Homo sapiens NT5C3B 7-methylguanosine phosphate-specific 5'-nucleotidase [Q969T7]

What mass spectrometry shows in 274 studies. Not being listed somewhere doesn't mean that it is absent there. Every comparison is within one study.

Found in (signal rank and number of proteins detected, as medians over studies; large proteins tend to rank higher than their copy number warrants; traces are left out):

• IMR-90 cells [no. 1100 of 7500 (1 study)]
• K029A cells [no. 1300 of 6600 (1 study)]
• blood plasma [no. 500 of 830 (2 studies, 200 to 800)]
• colorectal tumor [no. 2800 of 10000 (1 study)]
• telencephalic organoids [no. 2200 of 5900 (1 study)]
• colorectal cancer organoids [no. 2400 of 6400 (1 study)]
• blastocyst [no. 2300 of 5800 (1 study)]
• OV81.2 cells [no. 2800 of 7200 (1 study)]
• iPSC-derived neurons [no. 3000 of 7600 (2 studies, 2500 to 3500)]
• NCI-H2030 cells [no. 3200 of 7900 (1 study)]
• SK-BR-3 cells [no. 2700 of 5600 (1 study)]
• HEK293 cells [no. 3000 of 7100 (31 studies, middle half 2600 to 3400)]
• iPSC-derived midbrain progenitor cells [no. 3000 of 6700 (1 study)]
• prostate tumor orthograft (Homo sapiens with Mus musculus) [no. 2000 of 3000 (1 study)]
• Flp-In 293 cells [no. 3200 of 7700 (1 study)]
• LNCaP AI cells [no. 3000 of 6700 (1 study)]
• A431 cells [no. 3300 of 7900 (1 study)]
• stem cell-derived islets [no. 2600 of 4700 (1 study)]
• H460 cells [no. 3100 of 6500 (1 study)]
• QBI-293 cells [no. 3200 of 7000 (1 study)]
• HEK293T cells [no. 3100 of 6300 (25 studies, middle half 2700 to 3700)]
• frontal cortex [no. 3000 of 5500 (2 studies, 2600 to 3300)]
• LNCaP cells [no. 3200 of 6300 (5 studies, 2800 to 3900)]
• Ishikawa cells [no. 3400 of 6800 (1 study)]
• melanoma cells [no. 3500 of 7400 (1 study)]
• OECM-1 cells [no. 3300 of 6700 (1 study)]
• neural stem cells [no. 3700 of 8400 (2 studies, 3500 to 4000)]
• HEK293 Flp-In cells [no. 3800 of 8400 (1 study)]
• 22Rv1 cells [no. 3100 of 5800 (2 studies, 3000 to 3200)]
• T47D cells [no. 3200 of 5900 (1 study)]
• embryonic stem cells [no. 4000 of 9300 (2 studies, 3300 to 4700)]
• prostate cancer cells [no. 4200 of 9600 (1 study)]
• cardiac organoids [no. 3400 of 6600 (1 study)]
• medulloblastoma tumor [no. 3900 of 8300 (1 study)]
• DU145 cells [no. 3400 of 6200 (2 studies, 3100 to 3800)]
• BT-549 cells [no. 3800 of 7500 (1 study)]
• AML cells [no. 3500 of 6600 (1 study)]
• liver [no. 3800 of 7500 (2 studies, 2900 to 4800)]
• 293T cells (Homo sapiens with Severe acute respiratory syndrome coronavirus 2) [no. 3900 of 7600 (1 study)]
• NCI-H1975 cells [no. 4000 of 7900 (1 study)]
• 293T cells [no. 3900 of 7600 (1 study)]
• 2-cell embryo [no. 3500 of 6100 (1 study)]
• breast [no. 3900 of 7300 (1 study)]
• A549 cells [no. 3900 of 7300 (13 studies, middle half 3500 to 4200)]
• ovarian clear cell carcinoma cells [no. 3600 of 6100 (1 study)]
• TT cells [no. 4100 of 8100 (1 study)]
• KYSE-270 cells [no. 4100 of 8300 (1 study)]
• Jurkat cells [no. 3900 of 7500 (8 studies, middle half 3200 to 4200)]
• THP-1 cells [no. 3600 of 6200 (1 study)]
• induced pluripotent stem cells [no. 4100 of 7900 (6 studies, 3400 to 4900)]
• SCaBER cells [no. 3400 of 5400 (1 study)]
• A549-ACE2 cells [no. 3500 of 5700 (2 studies, 2800 to 4300)]
• A2780 cells [no. 4100 of 7600 (2 studies, 3900 to 4300)]
• cervical squamous cell carcinoma cells [no. 3800 of 6300 (1 study)]
• PEO1 cells [no. 3800 of 6300 (1 study)]
• HMy2.C1R cells [no. 4200 of 7700 (1 study)]
• LM2 cells [no. 4100 of 7400 (1 study)]
• T-REx-293 cells [no. 4000 of 7100 (2 studies, 3000 to 5000)]
• exocrine pancreas [no. 3900 of 6700 (1 study)]
• HPNE cells [no. 3400 of 4900 (1 study)]
• BT-474 cells [no. 4300 of 8000 (2 studies, 4200 to 4400)]
• Panc 10.05 cells [no. 3600 of 5500 (1 study)]
• induced neurons [no. 4200 of 7600 (3 studies, 2300 to 4200)]
• A549-hACE2 cells [no. 4000 of 6700 (1 study)]
• lentoid bodies [no. 4500 of 8700 (1 study)]
• BE(2)-C cells [no. 4200 of 7400 (1 study)]
• A375 cells [no. 4400 of 8000 (4 studies, 3600 to 5300)]
• A549-hACE2 cells (Homo sapiens with Severe acute respiratory syndrome coronavirus 2) [no. 4000 of 6700 (1 study)]
• medulloblastoma [no. 4300 of 7700 (2 studies, 3800 to 4700)]
• MDA-MB-231 cells [no. 4300 of 7700 (7 studies, 2700 to 6300)]
• kidney endothelial cells [no. 4500 of 8500 (1 study)]
• A-498 cells [no. 4200 of 7400 (1 study)]
• A549 cells (Homo sapiens with Influenza B virus) [no. 3600 of 5300 (1 study)]
• Panc-1 cells [no. 4000 of 6600 (5 studies, 2400 to 4700)]
• K562 cells [no. 4200 of 7300 (8 studies, middle half 3400 to 4700)]
• brain organoids (Homo sapiens with Oropouche virus) [no. 3600 of 5200 (1 study)]
• SK-N-BE(2) cells [no. 4300 of 7600 (1 study)]
• EGI-1 cells [no. 3800 of 5800 (1 study)]
• BLM cells [no. 4400 of 7700 (1 study)]
• HepG2 cells [no. 4500 of 8000 (8 studies, middle half 3700 to 4900)]
• A549-ACE2 cells (Homo sapiens with Severe acute respiratory syndrome coronavirus 2) [no. 3800 of 5700 (3 studies, 2800 to 4100)]
• prostate cancer organoids [no. 4200 of 7100 (1 study)]
• GP2d cells [no. 4100 of 6700 (1 study)]
• OVCAR-8 cells [no. 3900 of 6000 (1 study)]
• HCT116 cells [no. 4300 of 7400 (9 studies, middle half 4000 to 4600)]
• IGROV1 cells [no. 3600 of 5200 (1 study)]
• MelJuSo cells [no. 4100 of 6700 (1 study)]
• MCF-7 cells [no. 4400 of 7600 (4 studies, 4200 to 4700)]
• GAMG cells [no. 4400 of 7400 (1 study)]
• RC-K8 cells [no. 4500 of 7800 (1 study)]
• SH-SY5Y cells [no. 4900 of 9400 (5 studies, 3100 to 5600)]
• renal proximal tubular epithelial cells (Homo sapiens with BK polyomavirus) [no. 4400 of 7500 (1 study)]
• NCI-H292 cells [no. 4000 of 6000 (1 study)]
• renal proximal tubular epithelial cells [no. 4500 of 7500 (1 study)]
• RKO cells [no. 4400 of 7100 (4 studies, 3000 to 4800)]
• SK-MEL-2 cells [no. 4600 of 8000 (1 study)]
• lung endothelial cells [no. 4800 of 8500 (1 study)]
• lymphoma cell lines [no. 4900 of 9100 (1 study)]
• SW480 cells [no. 4900 of 8800 (2 studies, 4700 to 5100)]
• HaCaT cells (Homo sapiens with Human alphaherpesvirus 1) [no. 3900 of 5800 (1 study)]
• hTERT RPE-1 cells [no. 4600 of 7800 (2 studies, 4200 to 4900)]
• MCF10A cells [no. 4500 of 7400 (3 studies, 3200 to 4700)]
• RCC4 cells [no. 4200 of 6300 (1 study)]
• patient-derived tumoroids [no. 4300 of 6600 (1 study)]
• MEG-01 cells [no. 4500 of 7400 (1 study)]
• HT-29 cells [no. 5000 of 9100 (3 studies, 4600 to 5800)]
• A549-ACE2 cells (Homo sapiens with Severe acute respiratory syndrome-related coronavirus) [no. 4000 of 5700 (1 study)]
• iPSC-derived dopaminergic neurons [no. 5000 of 8800 (1 study)]
• pancreatic cancer cells [no. 4200 of 6300 (1 study)]
• U2OS cells [no. 4600 of 7600 (5 studies, 3900 to 5200)]
• HaCaT cells [no. 4700 of 7700 (2 studies, 3900 to 5500)]
• iPSC-derived neural cells [no. 4800 of 8300 (1 study)]
• PC-3 cells [no. 4700 of 7700 (2 studies, 4300 to 5000)]
• SK-MEL-28 cells [no. 5600 of 11000 (1 study)]
• MIA PaCa-2 cells [no. 4500 of 6900 (4 studies, 3100 to 5400)]
• MDA-MB-468 cells [no. 5600 of 11000 (1 study)]
• hippocampal graft (Homo sapiens with Mus musculus) [no. 4800 of 7600 (1 study)]
• HAP1 cells [no. 4700 of 7600 (5 studies, 4300 to 4900)]
• endothelial colony forming cells [no. 5000 of 8300 (1 study)]
• LPS141 cells [no. 4900 of 8200 (1 study)]
• trophectoderm-like cells [no. 5100 of 8600 (1 study)]
• thoracic aorta [no. 4500 of 6800 (1 study)]
• embryoid bodies [no. 5300 of 9500 (1 study)]
• HUVEC [no. 5200 of 8900 (2 studies, 5000 to 5300)]
• DLD-1 cells [no. 5300 of 9300 (2 studies, 5100 to 5400)]
• A549 cells (Homo sapiens with Influenza A virus) [no. 5200 of 8800 (2 studies, 4300 to 6000)]
• SNU-C5 cells [no. 4900 of 8000 (1 study)]
• SNU-C5 cells (Homo sapiens with Escherichia coli) [no. 5300 of 9100 (1 study)]
• NCI-H660 cells [no. 5400 of 9500 (1 study)]
• MV4-11 cells [no. 4800 of 7400 (1 study)]
• iPSC-derived cardiomyocytes [no. 5200 of 8600 (2 studies, 3500 to 7000)]
• liver endothelial cells [no. 5200 of 8400 (1 study)]
• SW620 cells [no. 4600 of 6500 (1 study)]
• MM.1S cells [no. 5200 of 8300 (1 study)]
• Flp-In T-REx 293 cells [no. 5200 of 8300 (1 study)]
• cerebral organoids [no. 5000 of 7500 (3 studies, 3900 to 5200)]
• U-87 MG cells [no. 5100 of 7900 (2 studies, 4800 to 5300)]
• Huh7 cells (Homo sapiens with Severe acute respiratory syndrome coronavirus 2) [no. 5000 of 7600 (1 study)]
• cardiac endothelial cells [no. 5300 of 8400 (1 study)]
• giant cell tumor of bone cells [no. 4800 of 7000 (1 study)]
• fibroblasts (Homo sapiens with Murine respirovirus) [no. 4900 of 7300 (1 study)]
• Huh7 cells [no. 5200 of 8200 (5 studies, 4000 to 5400)]
• pancreatic islets [no. 4800 of 6900 (1 study)]
• PSN1 cells [no. 5500 of 8900 (1 study)]
• 1321N1 cells [no. 6000 of 11000 (1 study)]
• foreskin fibroblasts [no. 5500 of 9000 (1 study)]
• brain endothelial cells [no. 5400 of 8500 (1 study)]
• fibroblasts [no. 5000 of 7300 (1 study)]
• SU.86.86 cells [no. 5200 of 7900 (1 study)]
• ovarian tumor [no. 5500 of 8900 (1 study)]
• SK-MEL-147 cells [no. 5200 of 8000 (1 study)]
• LS180 cells [no. 6100 of 11000 (1 study)]
• mesenchymal stem cells [no. 5100 of 7500 (1 study)]
• osteosarcoma cells [no. 4900 of 7100 (1 study)]
• mobilized peripheral blood CD34+ cells [no. 5400 of 8300 (1 study)]
• skin organoid epidermis [no. 4900 of 7100 (1 study)]
• COR-L24 cells [no. 5400 of 8500 (1 study)]
• lung [no. 5800 of 9800 (2 studies, 5300 to 6400)]
• aortic endothelial cells [no. 5500 of 8600 (1 study)]
• urothelial cells (Homo sapiens with BK polyomavirus) [no. 5200 of 7500 (1 study)]
• urothelial cells [no. 5200 of 7500 (1 study)]
• blood outgrowth endothelial cells [no. 5500 of 8300 (1 study)]
• HMC3 cells [no. 5500 of 8200 (1 study)]
• iPSC-derived retinal pigment epithelium [no. 5300 of 7600 (1 study)]
• Merkel cell carcinoma xenograft tumor (Homo sapiens with Mus musculus) [no. 6400 of 11000 (1 study)]
• HFFF-TERT fibroblasts (Homo sapiens with Human betaherpesvirus 5) [no. 5400 of 7800 (1 study)]
• D283 Med cells [no. 6000 of 9600 (1 study)]
• glioblastoma cells [no. 5800 of 8700 (2 studies, 4800 to 6700)]

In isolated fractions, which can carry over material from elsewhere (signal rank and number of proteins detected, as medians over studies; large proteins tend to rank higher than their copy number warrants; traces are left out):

• HEK293F cells, cytoplasm [no. 1700 of 5700 (1 study)]

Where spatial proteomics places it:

• cytosol [NCI-H727 cells, Flp-In 293 cells, HEK293 cells, SGBS adipocytes]

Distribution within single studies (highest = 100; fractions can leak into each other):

• SK-BR-3 cells 100, HCC1187 cells 37, LCC2 cells 34, HCC1937 cells 29, down to HCC1954 cells 25
• CAL-51 cells 100, T47D cells 95, MDA-MB-157 cells 67, HCC38 cells 67, down to HCC1143 cells 44
• HCC1599 cells 100, MDA-MB-231 cells 64, HCC1937 cells 62, SUM185PE cells 58, down to BT-549 cells 48
• COG-LL-402h cells 100, MOLT-14 cells 88, PF-382 cells 84, Jurkat cells 83, down to TANOUE cells 24
• TT cells 100, KYSE-270 cells 88, COR-L24 cells 46, SU.86.86 cells 42
• HEK293T cells 100, Jurkat cells 38, CAL-33 cells 36, SK-N-AS cells 24
• HEK293T cells 100, HCT116 cells 59, RPE1 cells 53, U2OS cells 40
• HLF cells 100, HepG2 cells 73, HLE cells 69, PLC/PRF/5 cells 63, down to PH5CH hepatocytes 29
• Jurkat cells 100, NCI-H2030 cells 95, A431 cells 89, K562 cells 82, down to SK-MEL-147 cells 28
• HLF cells 100, HepG2 cells 74, HLE cells 70, PLC/PRF/5 cells 63, down to PH5CH-LTm cells 16
• fractions of neural stem cells: cytosol 100, whole 90, nucleus 25

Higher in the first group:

• human 22Rv1 prostate cancer cells vs human RWPE-1 benign prostate epithelial cells; 22Rv1 prostate cancer cells vs benign RWPE-1 cells, both in MEM: 1.7× (n=3)
• primary B cells isolated from human peripheral blood and cultured; EBV infection (2 days) vs uninfected: 1.3× (n=3)
• primary B cells isolated from human peripheral blood and cultured; EBV infection (4 days) vs uninfected: 1.7× (n=3)
• primary B cells isolated from human peripheral blood and cultured; EBV infection (7 days) vs uninfected: 1.3× (n=3)
• human Calu-3 cells; SARS-CoV-2 infection (24 h) vs mock: 1.7× (n=3)
• human DLD-1 colorectal cancer cells; WEHI-092 (10 µM, 6 h) vs DMSO: 1.5× (n=5)
• human DLD-1 colorectal adenocarcinoma cells; WEHI-092 (6 h) vs DMSO: 1.5× (n=5)
• human HCC827 lung adenocarcinoma cells; gefitinib-resistant HCC827/GR vs parental HCC827: 2.4× (n=3)
• human iPSC-derived cells carrying doxycycline-inducible NGN2, cultured feeder-free; day 7 of neuronal induction vs undifferentiated iPSCs: 2.1× (n=3)
• human iPSC-derived cells carrying doxycycline-inducible NGN2, cultured feeder-free; day 14 of neuronal induction vs undifferentiated iPSCs: 1.6× (n=3)
• human iPSC-derived cardiomyocytes; day 60 vs day 5 of maturation, wild type: 2.6× (n=3)
• human induced pluripotent stem cells differentiated into keratinocytes in culture; passage 0 vs day 17 of differentiation: 1.5× (n=5)
• human KOLF2.1J iPSCs differentiated into neurons in culture; day 14 of neuronal differentiation vs undifferentiated iPSCs: 2.5× (n=5)
• human KOLF2.1J iPSCs differentiated into neurons in culture; day 21 of neuronal differentiation vs undifferentiated iPSCs: 2.4× (n=5)
• human LNCaP prostate cancer cells vs human RWPE-1 benign prostate epithelial cells; LNCaP prostate cancer cells vs benign RWPE-1 cells, both in MEM: 1.8× (n=3)
• FACS-sorted green-labelled human M1B26 cells (transformed MCF10A derivative) vs FACS-sorted red-labelled human MCF10A breast epithelial cells; transformed M1B26 cells vs MCF10A cells: 1.7× (n=5)
• human ReNcell neural stem cells differentiated into neurons; day 18 vs day 0 of neuronal induction, 2D culture: 1.5× (n=2)
• human SK-N-BE2 neuroblastoma cells expressing Cas9; MPP8 knockout vs non-targeting control: 1.9× (n=3)

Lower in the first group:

• adrenal gland tissue from children; adrenocortical tumour vs normal adrenal tissue: 1.5× (n=32)
• surgically resected breast tissue from patients with triple-negative breast cancer; triple-negative breast tumor vs matched adjacent non-tumor tissue: 2× (n=9)
• human Huh7.5 hepatoma cells transduced with lentivirus; Zika virus infection vs mock, in empty-vector control cells: quantified only in control mock (n=4)
• human K029A melanoma cells; chronic BRAF-inhibitor resistant vs parental, both DMSO-treated: 1.9× (n=3)
• human LX2 hepatic stellate cells; A-83-01 vs no inhibitor, both with TGFb: 1.7× (n=3)
• pancreatic cells differentiated in vitro from human embryonic stem cell line HUES8; day 59 duct-like organoids vs day 13 pancreatic progenitors: 1.3× (n=3)
• human PC3 prostate cancer cells vs human RWPE-1 benign prostate epithelial cells; PC3 prostate cancer cells vs benign RWPE-1 cells, both in MEM: 1.6× (n=3)
• in vitro differentiated human SGBS adipocytes; 10 µM TBBPA vs DMSO (8 days): 1.5× (n=4)
• human U251 glioblastoma cells under continuous temozolomide treatment; temozolomide for 6 days vs untreated: 1.6× (n=5)

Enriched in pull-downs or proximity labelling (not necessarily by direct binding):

• APEX2 proximity-labelling streptavidin pull-downs from human HEK293 Flp-In T-REx cells; APEX2-ULK1 vs APEX2 alone, both with non-targeting siRNA: 3.6× (n=3)
• APEX2 proximity-labelling streptavidin pull-downs from human HEK293 Flp-In T-REx cells; APEX2-ULK1 vs APEX2 alone, both with FIP200 siRNA: 2.3× (n=3)
• antibody-guided proximity-labeling pull-downs from human HEK293T cells; anti-SSBP1 antibody vs control IgG: quantified only in SSBP1 antibody (n=3)
• probe-labelled proteins enriched by NeutrAvidin pull-down from human Jurkat cells; probe XO44 (2 µM, 1 h) vs DMSO: 4.9× (n=3)
• probe-labelled proteins enriched by NeutrAvidin pull-down from human Jurkat cells; probe 5a (2 µM, 1 h) vs DMSO: 8.4× (n=3)
• probe-labelled proteins enriched by NeutrAvidin pull-down from human Jurkat cells; probe 5b (2 µM, 1 h) vs DMSO: 14× (n=3)

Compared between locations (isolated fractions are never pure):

• Homo sapiens CD4+ T cells; nucleus vs cytosol, resting cells: 4.7× lower (n=3)
• Homo sapiens CD4+ T cells; membrane/organelle fraction vs cytosol, resting cells: 2.7× lower (n=3)
• Homo sapiens; foreskin fibroblasts vs H9 embryonic stem cells: 1.3× lower (n=3)
• Homo sapiens; foreskin fibroblasts vs HS980 embryonic stem cells: 1.5× lower (n=3)
• Homo sapiens HEK293F cells; nuclear fraction vs cytoplasmic fraction: quantified only in cytoplasm input (n=4)
• Homo sapiens; HepG2 cells vs PH5CH hepatocytes: 2.6× higher (n=3)
• Homo sapiens; HLE cells vs PH5CH hepatocytes: 2.4× higher (n=3)
• human neural stem cells; nucleus vs whole cell input: 2.8× lower (n=4)
• human neural stem cells; nucleus vs cytosol: 3.5× lower (n=4)